STAC2 SH3 and cysteine-rich domain-containing protein 2 in Homo sapiens

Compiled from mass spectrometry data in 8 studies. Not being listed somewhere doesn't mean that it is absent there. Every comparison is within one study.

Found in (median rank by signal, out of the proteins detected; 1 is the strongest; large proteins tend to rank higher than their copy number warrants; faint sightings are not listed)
- substantia nigra	#3200 of 5200 (1 study)
- white matter	#3800 of 6900 (1 study)
- prefrontal cortex	#4600 of 8500 (1 study)
- hippocampal graft (Homo sapiens with Mus musculus)	#4900 of 7600 (1 study)

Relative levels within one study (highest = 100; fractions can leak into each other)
- HCC1569 cells 100, HCC1187 cells 47, BT-549 cells 20, HCC1937 cells 19, down to LCC2 cells 13
- HCC2157 cells 100, HCC1937 cells 14, MDA-MB-468 cells 14, MDA-MB-453 cells 14, down to MDA-MB-231 cells 12

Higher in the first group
- 20 µM E2 vs untreated — human BT474 breast cancer cells — 2.4x (n=4)

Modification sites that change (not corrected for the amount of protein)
- S192 phosphorylation (Q6ZMT1): 10% serum (10 min) vs untreated — human BT-474 cells — 3.7x higher (n=4)
- S234 phosphorylation (Q6ZMT1): 10% serum (10 min) vs untreated — human BT-474 cells — 5.8x higher (n=4)
- S78 phosphorylation (Q6ZMT1): 10% serum (10 min) vs untreated — human BT-474 cells — 2.3x higher (n=4)